== OSJNBb0094O03.19 N5'-nucleotidase, Oryza sativa ==

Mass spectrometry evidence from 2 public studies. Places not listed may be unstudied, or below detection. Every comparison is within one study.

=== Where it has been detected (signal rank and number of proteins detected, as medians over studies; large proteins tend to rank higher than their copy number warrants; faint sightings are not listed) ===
seed  rank 2100 of 6000 (1 study)
leaf  rank 3800 of 7700 (2 studies, 3000 to 4600)

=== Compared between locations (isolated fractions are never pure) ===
seed vs leaf [Oryza sativa]: 2.7× higher (n=3)